# Homo sapiens TRIR (Telomerase RNA component interacting RNase) (entries 1 to 229 of 688)

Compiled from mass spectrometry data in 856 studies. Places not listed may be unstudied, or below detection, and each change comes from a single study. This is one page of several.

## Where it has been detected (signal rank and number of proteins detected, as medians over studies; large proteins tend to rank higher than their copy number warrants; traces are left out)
- telencephalic organoids | no. 200 of 5900 (1 study)
- neurons | no. 380 of 5800 (1 study)
- double-positive cells | no. 390 of 5800 (1 study)
- lymphoma cell lines | no. 530 of 9100 (1 study)
- neural progenitor cells | no. 510 of 7300 (3 studies, 350 to 920)
- C-28/I2 cells | no. 480 of 3800 (1 study)
- MFM223 and MDA-MB-231 cells | no. 660 of 6900 (1 study)
- SEM cells | no. 720 of 8100 (1 study)
- NCI-H1975 cells | no. 710 of 7900 (1 study)
- KM12SM cells | no. 660 of 6700 (1 study)
- KM12C cells | no. 670 of 6800 (1 study)
- SK-MEL-2 cells | no. 670 of 6600 (1 study)
- HCT-15 cells | no. 640 of 5900 (2 studies, 450 to 830)
- chorionic villus | no. 220 of 680 (1 study)
- KM12L4a cells | no. 640 of 5600 (1 study)
- LPS141 cells | no. 740 of 6600 (1 study)
- Ishikawa cells | no. 840 of 6800 (1 study)
- frontal lobe | no. 620 of 3000 (1 study)
- neural stem cells | no. 1100 of 8400 (2 studies, 900 to 1200)
- HLE-B3 cells | no. 800 of 4600 (1 study)
- NCI-H2030 cells | no. 900 of 5600 (2 studies, 840 to 950)
- SK-MEL-147 cells | no. 1100 of 8000 (1 study)
- intrahepatic cholangiocarcinoma cell lines | no. 620 of 2700 (1 study)
- PNT1A cells | no. 910 of 5300 (1 study)
- NCI-H660 cells | no. 1300 of 9500 (1 study)
- hematopoietic stem cells | no. 810 of 3500 (1 study)
- 1321N1 cells | no. 1400 of 11000 (1 study)
- epithelial cells | no. 760 of 2900 (1 study)
- fibroblastic foci | no. 740 of 2700 (1 study)
- NLF cells | no. 860 of 3600 (1 study)
- stem cell-derived islets | no. 990 of 4700 (1 study)
- OPM-2 cells | no. 1300 of 8100 (1 study)
- Flp-In 293 cells | no. 1300 of 7700 (1 study)
- U1 cells (Homo sapiens with Human immunodeficiency virus 1) | no. 1200 of 6400 (1 study)
- T-ALL cells | no. 1000 of 4800 (2 studies, 820 to 1200)
- osteosarcoma cells | no. 1200 of 7100 (1 study)
- CD34+ hematopoietic stem/progenitor cells | no. 1300 of 7000 (1 study)
- SNU-C5 cells | no. 1400 of 8000 (1 study)
- tumor | no. 1200 of 6200 (1 study)
- MOLT-4 cells | no. 1200 of 5600 (2 studies, 1100 to 1200)
- MV4-11 cells | no. 1200 of 6300 (6 studies, 530 to 1800)
- CD4+ T cells | no. 1400 of 7700 (3 studies, 1100 to 2100)
- SNU-C5 cells (Homo sapiens with Escherichia coli) | no. 1500 of 9100 (1 study)
- trophectoderm-like cells | no. 1500 of 8600 (1 study)
- mammary epithelial and breast cancer cell lines | no. 1100 of 4300 (1 study)
- luminal progenitor cells | no. 1200 of 5800 (1 study)
- SK-N-BE(2) cells | no. 1300 of 6600 (2 studies, 730 to 1900)
- HEK293 Flp-In cells | no. 1500 of 8400 (1 study)
- MOLM-13 cells | no. 1400 of 7600 (2 studies, 870 to 2000)
- CHME3 cells | no. 1000 of 3800 (1 study)
- leukemic stem/progenitor cells | no. 1500 of 7800 (1 study)
- 293T cells (Homo sapiens with Severe acute respiratory syndrome coronavirus 2) | no. 1500 of 7600 (1 study)
- Jurkat cells | no. 1300 of 6500 (15 studies, middle half 1100 to 1800)
- brain endothelial cells | no. 1500 of 8500 (1 study)
- 293T cells | no. 1500 of 7600 (1 study)
- RD cells | no. 1500 of 7700 (2 studies, 890 to 2100)
- ventricular zone | no. 850 of 2600 (1 study)
- colorectal adenoma | no. 1200 of 5200 (2 studies, 870 to 1600)
- jejunal enterocytes | no. 1400 of 6200 (1 study)
- A549-ACE2 cells (Homo sapiens with Severe acute respiratory syndrome-related coronavirus) | no. 1300 of 5700 (1 study)
- OVSAHO cells | no. 1200 of 5000 (1 study)
- Hep3B2.1-7 cells | no. 1400 of 6600 (1 study)
- pluripotent stem cells | no. 1300 of 5600 (1 study)
- mobilized peripheral blood CD34+ cells | no. 1600 of 8300 (1 study)
- HUVEC | no. 1500 of 7500 (4 studies, 1400 to 1700)
- Huh7 cells (Homo sapiens with SARS coronavirus) | no. 1400 of 6500 (1 study)
- BLM cells | no. 1600 of 7700 (1 study)
- SW620 cells | no. 1400 of 6500 (5 studies, 430 to 1900)
- HD-MB03 cells | no. 1200 of 4300 (2 studies, 720 to 1600)
- patient-derived glioblastoma cells | no. 1200 of 4100 (1 study)
- HAP1 cells | no. 1500 of 7100 (10 studies, middle half 1300 to 2000)
- SH-SY5Y cells | no. 1600 of 7500 (13 studies, middle half 1300 to 2100)
- OCI cells | no. 980 of 2900 (1 study)
- DAOY cells | no. 1400 of 5900 (2 studies, 730 to 2100)
- LP-1 cells | no. 1700 of 8100 (1 study)
- ABC-1 cells | no. 1100 of 3300 (1 study)
- kidney endothelial cells | no. 1700 of 8500 (1 study)
- SK-OV-3 cells | no. 1200 of 3900 (5 studies, 450 to 3200)
- A549 cells (Homo sapiens with Simian adenovirus Y25 with Severe acute respiratory syndrome coronavirus 2) | no. 1500 of 6400 (1 study)
- EBC-1 cells | no. 1300 of 5000 (2 studies, 1200 to 1400)
- EA.hy926 cells | no. 1700 of 7900 (2 studies, 1600 to 1700)
- T24 cells | no. 1400 of 5700 (3 studies, 1100 to 2700)
- T cells | no. 1200 of 4400 (5 studies, 1100 to 2600)
- OCI-AML5 cells | no. 1500 of 5900 (1 study)
- diffuse intrinsic pontine glioma cells | no. 980 of 2600 (1 study)
- KG-1a cells | no. 1500 of 6000 (1 study)
- cortical plate | no. 980 of 2600 (1 study)
- AC16 cells (Homo sapiens with Severe acute respiratory syndrome coronavirus 2) | no. 1300 of 4400 (1 study)
- BxPC-3 cells | no. 1100 of 3400 (2 studies, 1100 to 1200)
- BT-474 cells | no. 1500 of 5800 (4 studies, 1400 to 2600)
- SeAx cells | no. 1100 of 3500 (1 study)
- breast cell lines | no. 940 of 2300 (1 study)
- NT2 cells | no. 1500 of 6100 (2 studies, 1500 to 1600)
- Ewing sarcoma cells | no. 1700 of 7300 (1 study)
- lung endothelial cells | no. 1800 of 8500 (1 study)
- H1299 cells | no. 1700 of 7300 (3 studies, 1200 to 2300)
- PANC-1 and stellate cell co-culture | no. 930 of 2200 (1 study)
- synovial fibroblasts | no. 920 of 2200 (1 study)
- colon cancer cells | no. 1600 of 6100 (1 study)
- NBL-S cells | no. 1200 of 3900 (1 study)
- iPSC-derived dopaminergic neurons | no. 1900 of 8800 (1 study)
- peripheral blood mononuclear cells | no. 1600 of 6100 (4 studies, 1400 to 2400)
- microglia | no. 1700 of 7200 (1 study)
- jejunal enteroids | no. 1600 of 6700 (1 study)
- SW1990 cells | no. 1700 of 7000 (1 study)
- SW480 cells | no. 1700 of 6900 (7 studies, 580 to 4100)
- A431 cells | no. 1800 of 8000 (2 studies, 1100 to 2500)
- UT-7 cells | no. 1600 of 5900 (1 study)
- pancreatic cancer cells | no. 1600 of 5900 (2 studies, 1400 to 1800)
- cardiac endothelial cells | no. 1900 of 8400 (1 study)
- IGROV1 cells | no. 1500 of 5200 (1 study)
- VCaP cells | no. 1600 of 6300 (2 studies)
- lung microvascular endothelial cells | no. 1400 of 4600 (1 study)
- melanoma tumor | no. 1100 of 2700 (1 study)
- SQ20B cells | no. 1200 of 3200 (1 study)
- A549-ACE2 cells | no. 1600 of 5700 (3 studies, 1100 to 2000)
- MIA PaCa-2 cells | no. 1600 of 6100 (9 studies, middle half 1200 to 2400)
- aortic endothelial cells | no. 1600 of 6100 (2 studies, 1600 to 1700)
- hESC-derived organoids | no. 1800 of 7200 (1 study)
- RPMI-8226 cells | no. 1600 of 6200 (2 studies, 1100 to 2200)
- NALM-6 cells | no. 1900 of 8100 (1 study)
- pancreatic stellate cells | no. 680 of 1000 (1 study)
- MCF-7 cells | no. 1500 of 5200 (26 studies, middle half 890 to 2300)
- U937 cells | no. 1500 of 5400 (6 studies, 1000 to 2300)
- 143B cells | no. 1400 of 4500 (1 study)
- embryonic stem cells | no. 1800 of 7200 (5 studies, 1200 to 5000)
- SW480 and SW620 cells | no. 1300 of 3700 (1 study)
- THP-1 cells | no. 1600 of 5900 (13 studies, middle half 1200 to 2000)
- GSC456 glioblastoma stem cells | no. 1800 of 7000 (1 study)
- A549-ACE2 cells (Homo sapiens with Severe acute respiratory syndrome coronavirus 2) | no. 1600 of 5700 (3 studies, 1400 to 2100)
- pancreas | no. 1700 of 6200 (1 study)
- liver endothelial cells | no. 2000 of 8400 (1 study)
- Huh7 xenograft tumor (Homo sapiens with Mus musculus) | no. 1400 of 4400 (1 study)
- jejunal mucosa | no. 1700 of 6400 (1 study)
- LS180 cells | no. 2200 of 11000 (1 study)
- LX-2 cells | no. 1800 of 7300 (2 studies, 780 to 2900)
- PSN1 cells | no. 2000 of 8900 (1 study)
- KMS-34 cells | no. 1500 of 4700 (1 study)
- PC-3 cells | no. 1800 of 6900 (7 studies, 670 to 3300)
- TEX cells | no. 1800 of 6800 (1 study)
- RD cells (Homo sapiens with Enterovirus A71) | no. 1100 of 2600 (1 study)
- SCC61 cells | no. 1300 of 3300 (1 study)
- RKO cells | no. 1600 of 5200 (7 studies, 1200 to 2000)
- breast tumor | no. 1700 of 5800 (2 studies, 1200 to 2200)
- blood serum | no. 810 of 1300 (1 study)
- differentiated SH-SY5Y cells | no. 810 of 1300 (1 study)
- tumor interstitial fluid | no. 1100 of 2200 (1 study)
- Mono-Mac-6 cells | no. 1700 of 6000 (1 study)
- SU-DIPGXIII cells | no. 1100 of 2600 (1 study)
- EOL-1 cells | no. 1700 of 5900 (1 study)
- Merkel cell carcinoma xenograft tumor (Homo sapiens with Mus musculus) | no. 2300 of 11000 (1 study)
- Huh7 cells (Homo sapiens with MERS coronavirus) | no. 1900 of 6900 (1 study)
- blood outgrowth endothelial cells | no. 2100 of 8300 (1 study)
- ovarian tumor | no. 1900 of 7300 (3 studies, 1700 to 2700)
- PANC-1 cells | no. 1800 of 6600 (5 studies, 620 to 2200)
- KM12 cells | no. 1700 of 5500 (2 studies)
- BeWo b30 cells | no. 1400 of 4000 (1 study)
- NB1 cells | no. 2100 of 8300 (2 studies, 1300 to 2900)
- PL-21 cells | no. 1700 of 5700 (1 study)
- LUHMES cells | no. 1600 of 4700 (2 studies, 1400 to 1800)
- CD4+ CAR-T cells | no. 1600 of 5100 (1 study)
- RS4;11 cells | no. 1800 of 5800 (1 study)
- NB4 cells | no. 1800 of 6000 (1 study)
- endothelial colony forming cells | no. 2100 of 8300 (1 study)
- RC-K8 cells | no. 2000 of 7800 (1 study)
- iPS cells | no. 2000 of 7100 (2 studies, 970 to 2900)
- SKM-1 cells | no. 1800 of 6000 (1 study)
- SK-MEL-239 cells | no. 1600 of 4700 (1 study)
- 22Rv1 cells | no. 1700 of 5100 (7 studies, 540 to 2900)
- AC16 cells | no. 1900 of 6500 (2 studies, 1800 to 1900)
- A2780 cells | no. 1800 of 6100 (4 studies, 940 to 2300)
- glioblastoma cells | no. 2000 of 7200 (3 studies, 1700 to 5600)
- BEAS-2B cells | no. 1700 of 5100 (2 studies, 1200 to 2200)
- tonsil | no. 1700 of 5000 (1 study)
- H1792 cells | no. 1300 of 2900 (1 study)
- JeKo-1 cells | no. 1800 of 5500 (1 study)
- monocytes | no. 1400 of 3400 (2 studies, 1300 to 1400)
- memory T cells | no. 1800 of 5500 (1 study)
- SIG-M5 cells | no. 1800 of 5800 (1 study)
- MDA-MB-231 cells | no. 1600 of 4700 (33 studies, middle half 1300 to 2100)
- mesenchymal stem cells | no. 2000 of 6900 (2 studies)
- CD8+ CAR-T cells | no. 1900 of 6400 (1 study)
- T47D cells | no. 1800 of 5600 (5 studies, 1100 to 3700)
- neuroblastoma cells | no. 1300 of 2700 (2 studies, 840 to 1700)
- Ramos cells | no. 1600 of 4500 (5 studies, 1200 to 3300)
- BT-549 cells | no. 1900 of 5900 (4 studies, 1700 to 2000)
- SET-2 cells | no. 1900 of 5900 (1 study)
- MM.1S cells | no. 1900 of 5600 (8 studies, middle half 1100 to 2700)
- HEK293T cells | no. 1800 of 5400 (37 studies, middle half 1300 to 2600)
- BE(2)-C cells | no. 1800 of 5400 (2 studies, 1800 to 1900)
- KG-1 cells | no. 1900 of 6000 (1 study)
- SK-N-BE(2)-C cells | no. 1700 of 4700 (1 study)
- iPSC-derived neuronal cells | no. 2200 of 7600 (1 study)
- imBMEP-A cells | no. 1500 of 3500 (1 study)
- cholangiocytes | no. 2200 of 7500 (1 study)
- MM6 cells | no. 1900 of 5900 (1 study)
- HT-29 cells | no. 2100 of 7100 (6 studies, 1800 to 3100)
- ML-2 cells | no. 1900 of 5800 (1 study)
- NCI-H292 cells | no. 1100 of 2000 (1 study)
- MCF7 and T47D cells | no. 2200 of 7400 (1 study)
- SK-MEL-28 cells | no. 2100 of 7000 (2 studies, 1800 to 2400)
- Huh7 cells | no. 2200 of 7400 (9 studies, middle half 1800 to 2600)
- GP2d cells | no. 2000 of 6200 (1 study)
- stem cell-derived cerebral organoids | no. 1900 of 5600 (1 study)
- prostate cancer cells | no. 2200 of 7100 (3 studies, 1200 to 3400)
- NCI-H929 cells | no. 2400 of 8500 (1 study)
- SNU-423 cells | no. 2100 of 6600 (1 study)
- embryoid bodies | no. 2200 of 7200 (1 study)
- cancer cell lines | no. 2200 of 6900 (2 studies, 1400 to 2900)
- WPMY-1 cells | no. 1400 of 3100 (1 study)
- HaCaT cells | no. 2200 of 7100 (4 studies, 1300 to 3500)
- GAMG cells | no. 2200 of 7400 (1 study)
- HEK293 cells | no. 2100 of 6500 (40 studies, middle half 1300 to 2800)
- HL-60 cells | no. 1900 of 5500 (4 studies, 1200 to 3100)
- ME-1 cells | no. 2000 of 5800 (1 study)
- ARPE-19 cells | no. 2400 of 8300 (1 study)
- kidney organoids | no. 1600 of 3800 (2 studies, 1500 to 1800)
- PLB-985 cells | no. 2000 of 5900 (1 study)
- T2 cells | no. 1800 of 4700 (1 study)
- HepG2 cells | no. 2200 of 7200 (15 studies, middle half 1700 to 3000)
- SK-N-BE(2) cells (Homo sapiens with Human alphaherpesvirus 3) | no. 2000 of 5600 (1 study)
- glioma stem cells | no. 2400 of 8500 (2 studies, 1900 to 3000)
- HMEC-1 cells | no. 1500 of 3300 (1 study)
- regulatory T cells | no. 1500 of 3100 (1 study)
- JHOC-5 cells | no. 2200 of 6900 (2 studies, 1400 to 3000)
- intestine | no. 1200 of 2200 (1 study)
- OCI-AML2 cells | no. 1900 of 5200 (2 studies)
- HSB-2 cells | no. 1500 of 3300 (1 study)
- T-REx-293 cells | no. 2200 of 7100 (2 studies, 1200 to 3200)